## clec-209 (C-type lectin domain-containing protein), Caenorhabditis elegans

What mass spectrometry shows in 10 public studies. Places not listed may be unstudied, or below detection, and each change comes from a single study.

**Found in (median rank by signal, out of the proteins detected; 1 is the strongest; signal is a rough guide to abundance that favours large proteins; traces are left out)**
- whole body; #1900 of 4900 (2 studies, 1700 to 2000)
- intestine; #1300 of 2100 (1 study)
- whole animal; #1400 of 2200 (1 study)
- young adult; #2200 of 5400 (1 study)
- whole organism; #2300 of 5100 (3 studies, 1300 to 2900)

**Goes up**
- UV-B (60 mJ/cm2, 6 h) vs mock treatment — whole L1 larvae of Caenorhabditis elegans (wild type N2) — 3.7x (n=5)
- UV-B (60 mJ/cm2, 6 h) vs mock treatment — whole L1 larvae of Caenorhabditis elegans lin-52(n771) mutants — 2.7x (n=5)
- Pseudomonas aeruginosa PA14 infection vs E. coli OP50 in npr-8 mutant worms — whole adult Caenorhabditis elegans npr-8 mutant worms — quantified only in npr-8 PA14 (n=5)
- cisplatin (300 ug/ml, 6 h) vs untreated — 1-day-old adult Caenorhabditis elegans wild-type worms — 1.7x (n=4)
- cisplatin (300 ug/ml, 6 h) vs untreated, in sek-1 mutants — 1-day-old adult Caenorhabditis elegans sek-1 mutant worms — 1.3x (n=4)

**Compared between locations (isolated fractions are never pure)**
- gonad vs intestine, single-worm tissue — Caenorhabditis elegans — quantified only in intestine, 1 worm (n=6)
- gonad vs intestine, tissue pooled from five worms — Caenorhabditis elegans — 8.7x lower (n=4)
- gonad vs intestine — Caenorhabditis elegans — 21x lower (n=3)